== Mus musculus Iqcn – IQ domain-containing protein N [A0A1D5RMD1] ==

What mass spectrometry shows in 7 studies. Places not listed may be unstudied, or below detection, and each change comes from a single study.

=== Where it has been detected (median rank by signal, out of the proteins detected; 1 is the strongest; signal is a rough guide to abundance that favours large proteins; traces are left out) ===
* sperm [rank 600 of 4600 (2 studies, 220 to 990)]
* testis [rank 1100 of 4700 (4 studies, 180 to 1700)]
* forebrain [rank 5000 of 7600 (1 study)]